**Macaca mulatta Catechol O-methyltransferase (COMT) [F6QFW9]**

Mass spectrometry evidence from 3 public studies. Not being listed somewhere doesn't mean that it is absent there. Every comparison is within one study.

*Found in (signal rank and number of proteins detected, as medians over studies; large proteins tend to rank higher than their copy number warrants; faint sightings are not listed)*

aortic arch  no. 290 of 4800 (1 study)
liver  no. 390 of 4900 (1 study)
skin of back  no. 410 of 5300 (1 study)
fallopian tube  no. 460 of 6400 (1 study)
lung  no. 470 of 6200 (1 study)
thyroid gland  no. 440 of 5000 (1 study)
pituitary gland  no. 550 of 7200 (1 study)
uterus  no. 460 of 4800 (1 study)
kidney  no. 530 of 5900 (1 study)
stomach  no. 610 of 6600 (1 study)
pancreas  no. 570 of 5300 (1 study)
femoral artery  no. 460 of 3500 (1 study)
ovary  no. 540 of 4400 (1 study)
carotid artery  no. 560 of 4500 (1 study)
spleen  no. 710 of 6400 (1 study)
hippocampus  no. 720 of 5800 (1 study)
femoral vein  no. 580 of 3300 (1 study)
hypothalamus  no. 810 of 6100 (1 study)
thymus  no. 860 of 6800 (1 study)
facial skin  no. 610 of 3400 (1 study)
duodenum  no. 850 of 5900 (1 study)
cecum  no. 910 of 6500 (1 study)
ileocecum  no. 950 of 5300 (1 study)
skeletal muscle  no. 640 of 2000 (1 study)
supramarginal gyrus  no. 1300 of 6200 (1 study)
frontal pole  no. 1400 of 6000 (1 study)
superior temporal gyrus  no. 1400 of 6000 (1 study)
adrenal gland  no. 1600 of 7100 (1 study)
heart  no. 1100 of 3300 (1 study)
dorsolateral prefrontal cortex  no. 670 of 1100 (1 study)
primary visual cortex  no. 710 of 1200 (1 study)
entorhinal cortex  no. 760 of 1300 (1 study)
seminal plasma  no. 1000 of 1600 (1 study)

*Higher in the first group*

elderly (23-27 years) vs juvenile (3 years) — ovary of female rhesus macaques — 1.8-fold (n=4)